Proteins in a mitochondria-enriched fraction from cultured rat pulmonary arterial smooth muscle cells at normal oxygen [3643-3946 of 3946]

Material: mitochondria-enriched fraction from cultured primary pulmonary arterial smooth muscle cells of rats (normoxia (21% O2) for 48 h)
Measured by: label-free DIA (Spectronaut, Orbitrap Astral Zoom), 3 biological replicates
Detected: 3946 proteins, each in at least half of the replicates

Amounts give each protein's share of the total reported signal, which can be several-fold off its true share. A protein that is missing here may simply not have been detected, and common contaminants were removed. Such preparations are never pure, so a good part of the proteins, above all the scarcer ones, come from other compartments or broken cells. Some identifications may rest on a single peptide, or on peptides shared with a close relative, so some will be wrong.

Ttl (Tubulin--tyrosine ligase) [Q9QXJ0]: 4.1 ppm; Arsi (Arylsulfatase I) [Q32KJ8]: 4.1 ppm; Cnksr3 (Connector enhancer of kinase suppressor of ras 3) [Q5SGD7]: 4.1 ppm; Sdc1 (Syndecan-1) [P26260]: 4.1 ppm; Isg20l2 (Interferon-stimulated 20 kDa exonuclease-like 2) [Q6AXU3]: 4.1 ppm; Vps54 (Vacuolar protein sorting-associated protein 54) [Q9JMK8]: 4.1 ppm; Pdcd2 (Programmed cell death protein 2) [P47816]: 4.1 ppm, seen in 2 of 3; Cntn1 (Contactin-1) [Q63198]: 4.1 ppm; C1qtnf6 (Complement C1q tumor necrosis factor-related protein 6) [Q3T1I2]: 4 ppm; Dynlt1 (Dynein light chain Tctex-type 1) [Q9Z336]: 4 ppm; Xdh (Xanthine dehydrogenase/oxidase) [P22985]: 4 ppm, seen in 2 of 3; Itpkc (Inositol-trisphosphate 3-kinase C) [Q80ZG2]: 4 ppm, seen in 2 of 3; U2af1l4 (Splicing factor U2AF 26 kDa subunit) [Q7TP17]: 4 ppm, seen in 2 of 3; Tdrp (Testis development-related protein) [Q498E2]: 4 ppm, seen in 2 of 3; Strada (STE20-related kinase adapter protein alpha) [Q7TNZ6]: 4 ppm; Neu3 (Sialidase-3) [Q99PW5]: 4 ppm; Ppp1r11 (E3 ubiquitin-protein ligase PPP1R11) [Q6MFY6]: 4 ppm; Arid4b (AT-rich interactive domain-containing protein 4B) [Q9JKB5]: 4 ppm; Fgf2 (Fibroblast growth factor 2) [P13109]: 4 ppm; Rnf181 (E3 ubiquitin-protein ligase RNF181) [Q6AXU4]: 4 ppm; Golph3l (Golgi phosphoprotein 3-like) [Q66H74]: 3.9 ppm; B9d2 (B9 domain-containing protein 2) [P0C5J3]: 3.9 ppm; Ctdspl2 (CTD small phosphatase-like protein 2) [Q5XIK8]: 3.9 ppm.
Znf830 (Zinc finger protein 830) [Q3MHS2]: 3.9 ppm; L3mbtl2 (Lethal(3)malignant brain tumor-like protein 2) [Q3MIF2]: 3.9 ppm, seen in 2 of 3; Timm8b (Mitochondrial import inner membrane translocase subunit Tim8 B) [P62078]: 3.9 ppm, seen in 2 of 3; Camkk1 (Calcium/calmodulin-dependent protein kinase kinase 1) [P97756]: 3.9 ppm; Grk5 (G protein-coupled receptor kinase 5) [Q62833]: 3.9 ppm; Utp11 (Probable U3 small nucleolar RNA-associated protein 11) [Q8R5K5]: 3.9 ppm; Bloc1s2 (Biogenesis of lysosome-related organelles complex-1 subunit 2) [Q32WR5]: 3.9 ppm; Zfp37 (Zinc finger protein 37) [O88553]: 3.9 ppm; Zng1 (Zinc-regulated GTPase metalloprotein activator 1) [Q99MB4]: 3.9 ppm; ABRAXAS1 (BRCA1-A complex subunit Abraxas 1) [Q5I0F1]: 3.9 ppm, seen in 2 of 3; Trdn (Triadin) [Q9QX75]: 3.9 ppm, seen in 2 of 3; Wdr55 (WD repeat-containing protein 55) [A1L112]: 3.8 ppm, seen in 2 of 3; Lztfl1 (Leucine zipper transcription factor-like protein 1) [Q562C6]: 3.8 ppm, seen in 2 of 3; Rb1 (Retinoblastoma-associated protein) [P33568]: 3.8 ppm, seen in 2 of 3; Nifk (MKI67 FHA domain-interacting nucleolar phosphoprotein) [Q5RJM0]: 3.8 ppm; Crtc2 (CREB-regulated transcription coactivator 2) [Q3LRZ1]: 3.8 ppm; Q6AY64 (UPF0669 protein C6orf120 homolog): 3.8 ppm; Hgh1 (Protein HGH1 homolog) [Q6AY79]: 3.8 ppm; Snap29 (Synaptosomal-associated protein 29) [Q9Z2P6]: 3.8 ppm, seen in 2 of 3; Arhgap29 (Rho GTPase-activating protein 29) [Q5PQJ5]: 3.8 ppm; Dgkz (Diacylglycerol kinase zeta) [O08560]: 3.8 ppm; Homer1 (Homer protein homolog 1) [Q9Z214]: 3.8 ppm, seen in 2 of 3; Cyth1 (Cytohesin-1) [P97694]: 3.7 ppm, seen in 2 of 3.
Zdhhc18 (Palmitoyltransferase ZDHHC18) [Q2TGJ1]: 3.7 ppm, seen in 2 of 3; Dipk1b (Divergent protein kinase domain 1B) [Q5FVL3]: 3.7 ppm, seen in 2 of 3; Robo1 (Roundabout homolog 1) [O55005]: 3.7 ppm, seen in 2 of 3; Nqo2 (Ribosyldihydronicotinamide dehydrogenase [quinone]) [Q6AY80]: 3.7 ppm; Grk6 (G protein-coupled receptor kinase 6) [P97711]: 3.7 ppm, seen in 2 of 3; Abt1 (Activator of basal transcription 1) [Q4KLM5]: 3.7 ppm, seen in 2 of 3; Ncs1 (Neuronal calcium sensor 1) [P62168]: 3.7 ppm, seen in 2 of 3; Zfand6 (AN1-type zinc finger protein 6) [Q6DGF4]: 3.7 ppm; Clcn2 (Chloride channel protein 2) [P35525]: 3.7 ppm; Atat1 (Alpha-tubulin N-acetyltransferase 1) [Q6MG11]: 3.7 ppm; Cyb5r4 (Cytochrome b5 reductase 4) [Q68EJ0]: 3.7 ppm; Mphosph8 (M-phase phosphoprotein 8) [G3V8T1]: 3.7 ppm; Adamtsl4 (ADAMTS-like protein 4) [Q4FZU4]: 3.7 ppm; Dcaf11 (DDB1- and CUL4-associated factor 11) [Q5M9G8]: 3.7 ppm; Sp110 (Sp110 nuclear body protein) [Q3KRF1]: 3.6 ppm; Zeb1 (Zinc finger E-box-binding homeobox 1) [Q62947]: 3.6 ppm, seen in 2 of 3; Nsmce2 (E3 SUMO-protein ligase NSE2) [Q4V8A0]: 3.6 ppm, seen in 2 of 3; Mindy1 (Ubiquitin carboxyl-terminal hydrolase MINDY-1) [Q5BJQ2]: 3.6 ppm; Thbs4 (Thrombospondin-4) [P49744]: 3.6 ppm, seen in 2 of 3; Stxbp5 (Syntaxin-binding protein 5) [Q9WU70]: 3.6 ppm; Faim (Fas apoptotic inhibitory molecule 1) [Q8R5H8]: 3.6 ppm; Tmub2 (Transmembrane and ubiquitin-like domain-containing protein 2) [Q4FZV7]: 3.6 ppm; Q4G008 (Uncharacterized protein KIAA0930 homolog): 3.6 ppm, seen in 2 of 3.
Fam234b (Protein FAM234B) [D3ZWJ9]: 3.5 ppm, seen in 2 of 3; Lzic (Protein LZIC) [Q5PQN7]: 3.5 ppm; Fam118b (Protein FAM118B) [Q4QQT2]: 3.5 ppm, seen in 2 of 3; Abhd18 (Protein ABHD18) [Q4V7A8]: 3.5 ppm; Zfyve26 (Zinc finger FYVE domain-containing protein 26) [D4A8G9]: 3.5 ppm; Rpap2 (RNA polymerase II subunit B1 CTD phosphatase Rpap2) [Q5I0E6]: 3.5 ppm; Retreg2 (Reticulophagy regulator 2) [Q3MHU5]: 3.5 ppm, seen in 2 of 3; Fosl2 (Fos-related antigen 2) [P51145]: 3.5 ppm; Cfap20 (Cilia- and flagella-associated protein 20) [Q499T7]: 3.5 ppm, seen in 2 of 3; Irf2bpl (Probable E3 ubiquitin-protein ligase IRF2BPL) [Q5EIC4]: 3.4 ppm; Glyctk (Glycerate kinase) [Q0VGK3]: 3.4 ppm; Clock (Circadian locomoter output cycles protein kaput) [Q9WVS9]: 3.4 ppm, seen in 2 of 3; Heatr6 (HEAT repeat-containing protein 6) [A1EC95]: 3.4 ppm; Prpf18 (Pre-mRNA-splicing factor 18) [Q9JKB8]: 3.4 ppm, seen in 2 of 3; Pias2 (E3 SUMO-protein ligase PIAS2) [Q6AZ28]: 3.4 ppm; Inpp4b (Type II inositol 3,4-bisphosphate 4-phosphatase) [Q9QWG5]: 3.4 ppm; A0JPQ7 (Uncharacterized protein C19orf47 homolog): 3.4 ppm, seen in 2 of 3; Fem1a (Protein fem-1 homolog A) [Q4V890]: 3.4 ppm; Rpap3 (RNA polymerase II-associated protein 3) [Q68FQ7]: 3.4 ppm; Prkaca (cAMP-dependent protein kinase catalytic subunit alpha) [P27791]: 3.4 ppm; Adcy4 (Adenylate cyclase type 4) [P26770]: 3.4 ppm, seen in 2 of 3; Zgpat (Zinc finger CCCH-type with G patch domain-containing protein) [Q5PPF5]: 3.4 ppm; Med4 (Mediator of RNA polymerase II transcription subunit 4) [Q561Q8]: 3.4 ppm.
Custos (Protein CUSTOS) [Q5I034]: 3.4 ppm; Taf6 (Transcription initiation factor TFIID subunit 6) [Q63801]: 3.3 ppm; Slc22a17 (Solute carrier family 22 member 17) [Q9P290]: 3.3 ppm, seen in 2 of 3; Creb3l2 (Cyclic AMP-responsive element-binding protein 3-like protein 2) [Q6QDP7]: 3.3 ppm, seen in 2 of 3; Habp4 (Intracellular hyaluronan-binding protein 4) [A1L1K8]: 3.3 ppm; Slc10a7 (Sodium/bile acid cotransporter 7) [Q5PT50]: 3.3 ppm; Sphk1 (Sphingosine kinase 1) [Q91V26]: 3.2 ppm, seen in 2 of 3; Pdxk (Pyridoxal kinase) [O35331]: 3.2 ppm; Hspbp1 (Hsp70-binding protein 1) [Q6IMX7]: 3.2 ppm; Lrrc8d (Volume-regulated anion channel subunit LRRC8D) [Q5U308]: 3.2 ppm; Marchf3 (E3 ubiquitin-protein ligase MARCHF3) [Q5XIE5]: 3.2 ppm; Pla2g6 (85/88 kDa calcium-independent phospholipase A2) [P97570]: 3.2 ppm, seen in 2 of 3; Eepd1 (Endonuclease/exonuclease/phosphatase family domain-containing protein 1) [Q5XI74]: 3.2 ppm; Map3k7 (Mitogen-activated protein kinase kinase kinase 7) [P0C8E4]: 3.2 ppm; Nfyb (Nuclear transcription factor Y subunit beta) [P63140]: 3.2 ppm; Cyth2 (Cytohesin-2) [P63035]: 3.2 ppm; Uqcc3 (Ubiquinol-cytochrome-c reductase complex assembly factor 3) [P0CD94]: 3.1 ppm, seen in 2 of 3; Cd320 (CD320 antigen) [Q5HZW5]: 3.1 ppm; Stk16 (Serine/threonine-protein kinase 16) [P57760]: 3.1 ppm, seen in 2 of 3; Scaf1 (Splicing factor, arginine/serine-rich 19) [Q63624]: 3.1 ppm; Rxrb (Retinoic acid receptor RXR-beta) [P49743]: 3.1 ppm; Igf2bp1 (Insulin-like growth factor 2 mRNA-binding protein 1) [Q8CGX0]: 3.1 ppm, seen in 2 of 3; Znf384 (Zinc finger protein 384) [Q9EQJ4]: 3.1 ppm.
Ift22 (Intraflagellar transport protein 22 homolog) [Q5FVJ7]: 3.1 ppm, seen in 2 of 3; Gatc (Glutamyl-tRNA(Gln) amidotransferase subunit C, mitochondrial) [D3ZY68]: 3.1 ppm, seen in 2 of 3; Lysmd1 (LysM and putative peptidoglycan-binding domain-containing protein 1) [Q5HZA4]: 3 ppm; Dlc1 (Rho GTPase-activating protein 7) [Q63744]: 3 ppm; Pts (6-pyruvoyl tetrahydrobiopterin synthase) [P27213]: 3 ppm, seen in 2 of 3; Gucy1a2 (Guanylate cyclase soluble subunit alpha-2) [Q9WVI4]: 3 ppm; Rpp25 (Ribonuclease P protein subunit p25) [Q5PPN2]: 3 ppm, seen in 2 of 3; Maf1 (Repressor of RNA polymerase III transcription MAF1 homolog) [Q5XIH0]: 3 ppm; Sh3rf1 (E3 ubiquitin-protein ligase SH3RF1) [Q71F54]: 3 ppm, seen in 2 of 3; Leprot (Leptin receptor gene-related protein) [Q9JLS8]: 3 ppm, seen in 2 of 3; Pop4 (Ribonuclease P protein subunit p29) [Q5M882]: 3 ppm, seen in 2 of 3; Fyn (Tyrosine-protein kinase Fyn) [Q62844]: 2.9 ppm, seen in 2 of 3; Plekha8 (Pleckstrin homology domain-containing family A member 8) [D3ZY60]: 2.9 ppm; Tfb2m (Dimethyladenosine transferase 2, mitochondrial) [Q5U2T7]: 2.9 ppm, seen in 2 of 3; Pik3r2 (Phosphatidylinositol 3-kinase regulatory subunit beta) [Q63788]: 2.9 ppm, seen in 2 of 3; Med20 (Mediator of RNA polymerase II transcription subunit 20) [Q5XIE9]: 2.9 ppm; Cubn (Cubilin) [O70244]: 2.9 ppm; Cacnb3 (Voltage-dependent L-type calcium channel subunit beta-3) [P54287]: 2.8 ppm, seen in 2 of 3; Msh2 (DNA mismatch repair protein Msh2) [P54275]: 2.8 ppm; Camkmt (Calmodulin-lysine N-methyltransferase) [B0K012]: 2.8 ppm; Ift70b (Intraflagellar transport protein 70B) [B2RYD6]: 2.8 ppm; Tada1 (Transcriptional adapter 1) [Q5BJQ7]: 2.8 ppm, seen in 2 of 3; Bcl2 (Apoptosis regulator Bcl-2) [P49950]: 2.8 ppm.
Utp3 (Something about silencing protein 10) [Q6AXX4]: 2.8 ppm, seen in 2 of 3; Trmt10a (tRNA methyltransferase 10 homolog A) [Q4KLI2]: 2.8 ppm; Lrrc8e (Volume-regulated anion channel subunit LRRC8E) [Q3KRC6]: 2.8 ppm, seen in 2 of 3; Plekhh3 (Pleckstrin homology domain-containing family H member 3) [Q3B7L1]: 2.8 ppm, seen in 2 of 3; Gxylt1 (Glucoside xylosyltransferase 1) [Q6GX83]: 2.8 ppm; Patj (InaD-like protein) [F1MAD2]: 2.8 ppm; Camkk2 (Calcium/calmodulin-dependent protein kinase kinase 2) [O88831]: 2.7 ppm; Mtus1 (Microtubule-associated tumor suppressor 1 homolog) [Q6IMY1]: 2.7 ppm; Bbs2 (BBSome complex member BBS2) [Q99MH9]: 2.7 ppm; Sema5a (Semaphorin-5A) [D3ZTD8]: 2.7 ppm, seen in 2 of 3; Ttc39c (Tetratricopeptide repeat protein 39C) [Q0VGK2]: 2.7 ppm; Polr3c (DNA-directed RNA polymerase III subunit RPC3) [Q5XIL3]: 2.7 ppm; Ccnd3 (G1/S-specific cyclin-D3) [P48961]: 2.7 ppm, seen in 2 of 3; Gmeb2 (Glucocorticoid modulatory element-binding protein 2) [O88873]: 2.7 ppm, seen in 2 of 3; Rnaseh1 (Ribonuclease H1) [Q5BK46]: 2.7 ppm; Gtf2f1 (General transcription factor IIF subunit 1) [Q6AY96]: 2.7 ppm; Cox14 (Cytochrome c oxidase assembly protein COX14) [Q5XFV8]: 2.7 ppm, seen in 2 of 3; Slc2a4 (Solute carrier family 2, facilitated glucose transporter member 4) [P19357]: 2.7 ppm; Mtrr (Methionine synthase reductase) [Q498R1]: 2.6 ppm; Pcnx1 (Pecanex-like protein 1) [E9PSU6]: 2.6 ppm; Pdss2 (All trans-polyprenyl-diphosphate synthase PDSS2) [Q5U2R1]: 2.6 ppm, seen in 2 of 3; Kat8 (Histone acetyltransferase KAT8) [Q5XI06]: 2.6 ppm; Apc (Adenomatous polyposis coli protein) [P70478]: 2.6 ppm, seen in 2 of 3.
Mdm1 (Nuclear protein MDM1) [Q5PQN4]: 2.6 ppm, seen in 2 of 3; Ak6 (Adenylate kinase isoenzyme 6) [Q5EB68]: 2.6 ppm, seen in 2 of 3; Tbxa2r (Thromboxane A2 receptor) [P34978]: 2.6 ppm, seen in 2 of 3; Cdyl (Chromodomain Y-like protein) [Q6AYK9]: 2.6 ppm; Npl (N-acetylneuraminate lyase) [Q66H59]: 2.6 ppm, seen in 2 of 3; Chmp4c (Charged multivesicular body protein 4c) [Q569C1]: 2.6 ppm; Traf6 (TNF receptor-associated factor 6) [B5DF45]: 2.6 ppm, seen in 2 of 3; Pou2f1 (POU domain, class 2, transcription factor 1) [P31503]: 2.5 ppm, seen in 2 of 3; Ring1 (E3 ubiquitin-protein ligase RING1) [Q6MGB6]: 2.5 ppm; Zfand2b (AN1-type zinc finger protein 2B) [Q4KLG9]: 2.5 ppm; Tubb2b (Tubulin beta-2B chain) [Q3KRE8]: 2.5 ppm, seen in 2 of 3; Plekhg5 (Pleckstrin homology domain-containing family G member 5) [Q6RFZ7]: 2.5 ppm, seen in 2 of 3; Aen (Apoptosis-enhancing nuclease) [B2GUW6]: 2.5 ppm, seen in 2 of 3; Prkd1 (Serine/threonine-protein kinase D1) [Q9WTQ1]: 2.5 ppm; Pja2 (E3 ubiquitin-protein ligase Praja-2) [Q63364]: 2.5 ppm; Tmem184c (Transmembrane protein 184C) [Q810F5]: 2.5 ppm; Vegfa (Vascular endothelial growth factor A) [P16612]: 2.5 ppm, seen in 2 of 3; Trim26 (Tripartite motif-containing protein 26) [P62603]: 2.4 ppm, seen in 2 of 3; Yrdc (Threonylcarbamoyl-AMP synthase) [Q499R4]: 2.4 ppm; Cuta (Protein CutA) [Q6MGD0]: 2.4 ppm; Baiap2 (BAR/IMD domain-containing adapter protein 2) [Q6GMN2]: 2.4 ppm, seen in 2 of 3; B3galnt1 (UDP-GalNAc:beta-1,3-N-acetylgalactosaminyltransferase 1) [Q6AY39]: 2.4 ppm; Ttc9c (Tetratricopeptide repeat protein 9C) [Q6P5P3]: 2.4 ppm, seen in 2 of 3.
Ppil3 (Peptidyl-prolyl cis-trans isomerase-like 3) [Q812D3]: 2.4 ppm, seen in 2 of 3; Rsrc1 (Serine/Arginine-related protein 53) [Q5PPJ2]: 2.3 ppm, seen in 2 of 3; Q6AY72 (UPF0449 protein C19orf25 homolog): 2.3 ppm, seen in 2 of 3; Nnat (Neuronatin) [Q62649]: 2.3 ppm, seen in 2 of 3; Prkci (Protein kinase C iota type) [F1M7Y5]: 2.3 ppm; Dxo (Decapping and exoribonuclease protein) [Q6MG77]: 2.3 ppm, seen in 2 of 3; Cxxc5 (CXXC-type zinc finger protein 5) [Q5XIQ3]: 2.3 ppm, seen in 2 of 3; Mef2c (Myocyte-specific enhancer factor 2C) [A0A096MJY4]: 2.3 ppm, seen in 2 of 3; Tspan5 (Tetraspanin-5) [Q68VK5]: 2.3 ppm; Klhl21 (Kelch-like protein 21) [D4A2K4]: 2.3 ppm, seen in 2 of 3; Brd2 (Bromodomain-containing protein 2) [Q6MGA9]: 2.3 ppm; Ccdc61 (Centrosomal protein CCDC61) [A0JPP8]: 2.2 ppm, seen in 2 of 3; Rpp40 (Ribonuclease P protein subunit p40) [Q5BK64]: 2.2 ppm, seen in 2 of 3; Phf23 (PHD finger protein 23) [Q6AY75]: 2.2 ppm, seen in 2 of 3; Lgals9 (Galectin-9) [P97840]: 2.2 ppm, seen in 2 of 3; Cwc27 (Spliceosome-associated protein CWC27 homolog) [Q5XIB2]: 2.2 ppm; Rpl37 (Large ribosomal subunit protein eL37) [P61928]: 2.2 ppm, seen in 2 of 3; Clk3 (Dual specificity protein kinase CLK3) [Q63117]: 2.2 ppm, seen in 2 of 3; Nubp1 (Cytosolic Fe-S cluster assembly factor NUBP1) [Q5I0L4]: 2.2 ppm, seen in 2 of 3; Fez2 (Fasciculation and elongation protein zeta-2) [P97578]: 2.2 ppm; Zcchc7 (Zinc finger CCHC domain-containing protein 7) [B1WC15]: 2.1 ppm, seen in 2 of 3; Zcrb1 (Zinc finger CCHC-type and RNA-binding motif-containing protein 1) [Q499V6]: 2.1 ppm, seen in 2 of 3; Runx1 (Runt-related transcription factor 1) [Q63046]: 2.1 ppm, seen in 2 of 3.
Ift80 (Intraflagellar transport protein 80 homolog) [Q66HB3]: 2.1 ppm, seen in 2 of 3; Mtmr12 (Myotubularin-related protein 12) [Q5FVM6]: 2 ppm; Tmem106c (Transmembrane protein 106C) [Q5RJK0]: 2 ppm, seen in 2 of 3; Ap5m1 (AP-5 complex subunit mu-1) [Q499N2]: 2 ppm, seen in 2 of 3; Trappc2b (Trafficking protein particle complex subunit 2B) [D3ZVF4]: 2 ppm, seen in 2 of 3; Pdcd4 (Programmed cell death protein 4) [Q9JID1]: 2 ppm; Slc8a2 (Sodium/calcium exchanger 2) [P48768]: 2 ppm; Flcn (Folliculin) [Q76JQ2]: 2 ppm, seen in 2 of 3; Arnt (Aryl hydrocarbon receptor nuclear translocator) [P41739]: 2 ppm, seen in 2 of 3; Ssu72 (RNA polymerase II subunit A C-terminal domain phosphatase SSU72) [Q4KLK9]: 2 ppm; Ubap1 (Ubiquitin-associated protein 1) [Q5XIS7]: 2 ppm, seen in 2 of 3; Hyal2 (Hyaluronidase-2) [Q9Z2Q3]: 2 ppm, seen in 2 of 3; Gbp2 (Guanylate-binding protein 2) [Q63663]: 1.9 ppm; Rassf4 (Ras association domain-containing protein 4) [Q566C5]: 1.9 ppm, seen in 2 of 3; Gng11 (Guanine nucleotide-binding protein G(I)/G(S)/G(O) subunit gamma-11) [P61954]: 1.9 ppm, seen in 2 of 3; Frmd6 (FERM domain-containing protein 6) [Q8VII0]: 1.9 ppm; Ap4m1 (AP-4 complex subunit mu-1) [Q2PWT8]: 1.9 ppm; Ampd3 (AMP deaminase 3) [O09178]: 1.9 ppm, seen in 2 of 3; Tbx3 (T-box transcription factor TBX3) [Q7TST9]: 1.9 ppm, seen in 2 of 3; Cfap300 (Cilia- and flagella-associated protein 300) [Q68FQ4]: 1.9 ppm, seen in 2 of 3; Prima1 (Proline-rich membrane anchor 1) [D3ZZP4]: 1.9 ppm, seen in 2 of 3; Ngrn (Neugrin) [Q3T1H2]: 1.9 ppm, seen in 2 of 3; Hspbap1 (HSPB1-associated protein 1) [Q5BKC6]: 1.8 ppm, seen in 2 of 3.
Slc12a5 (Solute carrier family 12 member 5) [Q63633]: 1.8 ppm; Gdf15 (Growth/differentiation factor 15) [Q9Z0J6]: 1.8 ppm, seen in 2 of 3; Chst3 (Carbohydrate sulfotransferase 3) [Q9QZL2]: 1.8 ppm; Tor2a (Prosalusin) [P0C7W2]: 1.8 ppm; N4bp2l2 (NEDD4-binding protein 2-like 2) [Q66H65]: 1.8 ppm, seen in 2 of 3; Prdm2 (PR domain zinc finger protein 2) [Q63755]: 1.8 ppm, seen in 2 of 3; Fbxo11 (F-box only protein 11) [Q7TSL3]: 1.8 ppm, seen in 2 of 3; Tbrg1 (Transforming growth factor beta regulator 1) [Q5PQK8]: 1.8 ppm; Rest (RE1-silencing transcription factor) [O54963]: 1.8 ppm, seen in 2 of 3; Men1 (Menin) [Q9WVR8]: 1.8 ppm; Mcmbp (Mini-chromosome maintenance complex-binding protein) [B1H268]: 1.7 ppm, seen in 2 of 3; Dlg3 (Disks large homolog 3) [Q62936]: 1.7 ppm, seen in 2 of 3; Cldn11 (Claudin-11) [Q99P82]: 1.7 ppm; Mrs2 (Magnesium transporter MRS2 homolog, mitochondrial) [Q9ET09]: 1.7 ppm, seen in 2 of 3; Bud31 (Protein BUD31 homolog) [O70454]: 1.6 ppm; Ggnbp2 (Gametogenetin-binding protein 2) [Q6GVH5]: 1.6 ppm, seen in 2 of 3; Slc1a3 (Excitatory amino acid transporter 1) [P24942]: 1.6 ppm; Ptbp2 (Polypyrimidine tract-binding protein 2) [Q66H20]: 1.5 ppm, seen in 2 of 3; Syn1 (Synapsin-1) [P09951]: 1.5 ppm; Cma1 (Chymase) [P50339]: 1.5 ppm; Sp1 (Transcription factor Sp1) [Q01714]: 1.5 ppm; Wdr54 (WD repeat domain 54) [D3ZX63]: 1.5 ppm, seen in 2 of 3; Siae (Sialate O-acetylesterase) [P82450]: 1.5 ppm, seen in 2 of 3.
Tprkb (EKC/KEOPS complex subunit Tprkb) [Q5PQR8]: 1.5 ppm, seen in 2 of 3; Adissp (Adipose-secreted signaling protein) [Q4KM45]: 1.5 ppm, seen in 2 of 3; Ift172 (Intraflagellar transport protein 172 homolog) [Q9JKU3]: 1.5 ppm; Orc2 (Origin recognition complex subunit 2) [Q75PQ8]: 1.4 ppm; Ppfia4 (Liprin-alpha-4) [Q91Z80]: 1.4 ppm, seen in 2 of 3; Timm8a (Mitochondrial import inner membrane translocase subunit Tim8 A) [Q9WVA1]: 1.4 ppm, seen in 2 of 3; Cdip1 (Cell death-inducing p53-target protein 1) [Q5U2U6]: 1.4 ppm, seen in 2 of 3; Tmco4 (Transmembrane and coiled-coil domain-containing protein 4) [Q499U8]: 1.4 ppm; Prkab2 (5'-AMP-activated protein kinase subunit beta-2) [Q9QZH4]: 1.4 ppm; Lmod2 (Leiomodin-2) [A1A5Q0]: 1.4 ppm, seen in 2 of 3; Lcmt2 (tRNA wybutosine-synthesizing protein 4) [Q5XIA3]: 1.4 ppm, seen in 2 of 3; Casc3 (Protein CASC3) [Q8K3X0]: 1.4 ppm, seen in 2 of 3; Tmsb10 (Thymosin beta-10) [P63312]: 1.3 ppm, seen in 2 of 3; F2r (Proteinase-activated receptor 1) [P26824]: 1.3 ppm; B3galt4 (Beta-1,3-galactosyltransferase 4) [O88178]: 1.3 ppm, seen in 2 of 3; Lyrm9 (LYR motif-containing protein 9) [B2RZD7]: 1.3 ppm, seen in 2 of 3; Ska2 (SKA complex subunit 2) [Q5I0J4]: 1.3 ppm, seen in 2 of 3; Plekhm1 (Pleckstrin homology domain-containing family M member 1) [Q5PQS0]: 1.3 ppm, seen in 2 of 3; Mterf1 (Transcription termination factor 1, mitochondrial) [Q9EPI8]: 1.3 ppm, seen in 2 of 3; Cluap1 (Clusterin-associated protein 1) [Q6AYJ5]: 1.2 ppm; Vhl (von Hippel-Lindau disease tumor suppressor) [Q64259]: 1.2 ppm, seen in 2 of 3; Jund (Transcription factor JunD) [P52909]: 1.2 ppm, seen in 2 of 3; Nab1 (NGFI-A-binding protein 1) [Q62722]: 1.1 ppm.
Wdsub1 (WD repeat, SAM and U-box domain-containing protein 1) [Q5FVN8]: 1.1 ppm, seen in 2 of 3; Zftraf1 (Zinc finger TRAF-type-containing protein 1) [P0DW89]: 1.1 ppm, seen in 2 of 3; Itpkb (Inositol-trisphosphate 3-kinase B) [P42335]: 1.1 ppm, seen in 2 of 3; Krcc1 (Lysine-rich coiled-coil protein 1) [Q5PPL1]: 1.1 ppm, seen in 2 of 3; Aptx (Aprataxin) [Q8K4H4]: 1 ppm, seen in 2 of 3; Ocil (C-type lectin domain family 2 member D5) [Q925N7]: 1 ppm, seen in 2 of 3; Alox15b (Polyunsaturated fatty acid lipoxygenase ALOX15B) [Q8K4F2]: 0.99 ppm, seen in 2 of 3; Xiap (E3 ubiquitin-protein ligase XIAP) [Q9R0I6]: 0.96 ppm, seen in 2 of 3; Tada3 (Transcriptional adapter 3) [Q4V8F5]: 0.95 ppm; Cep41 (Centrosomal protein of 41 kDa) [Q4KM37]: 0.9 ppm, seen in 2 of 3; Sdsl (Serine dehydratase-like) [A0A6N3IN21]: 0.89 ppm, seen in 2 of 3; Parg (Poly(ADP-ribose) glycohydrolase) [Q9QYM2]: 0.89 ppm, seen in 2 of 3; Acd (Adrenocortical dysplasia protein homolog) [Q4FZR5]: 0.84 ppm, seen in 2 of 3; P0CD96 (Overexpressed in colon carcinoma 1 protein homolog): 0.84 ppm, seen in 2 of 3; Nfkbia (NF-kappa-B inhibitor alpha) [Q63746]: 0.83 ppm; Xirp2 (Xin actin-binding repeat-containing protein 2) [Q71LX6]: 0.82 ppm, seen in 2 of 3; Bmp6 (Bone morphogenetic protein 6) [Q04906]: 0.75 ppm, seen in 2 of 3; Axin1 (Axin-1) [O70239]: 0.71 ppm, seen in 2 of 3; Pgap4 (GPI-N-acetylgalactosamine transferase PGAP4) [Q5EB73]: 0.71 ppm, seen in 2 of 3; Abhd5 (1-acylglycerol-3-phosphate O-acyltransferase ABHD5) [Q6QA69]: 0.62 ppm, seen in 2 of 3; Mef2a (Myocyte-specific enhancer factor 2A) [Q2MJT0]: 0.59 ppm, seen in 2 of 3; Adat3 (Probable inactive tRNA-specific adenosine deaminase-like protein 3) [Q561R2]: 0.54 ppm, seen in 2 of 3; Ttc5 (Tetratricopeptide repeat protein 5) [Q5BK48]: 0.54 ppm, seen in 2 of 3.
Magi3 (Membrane-associated guanylate kinase, WW and PDZ domain-containing protein 3) [Q9JK71]: 0.49 ppm, seen in 2 of 3; Usf2 (Upstream stimulatory factor 2) [Q63665]: 0.47 ppm; Tti2 (TELO2-interacting protein 2) [Q66H56]: 0.41 ppm, seen in 2 of 3; Kdm3a (Lysine-specific demethylase 3A) [Q63679]: 0.23 ppm, seen in 2 of 3; Rpain (RPA-interacting protein) [Q4G2Y1]: 0.19 ppm, seen in 2 of 3.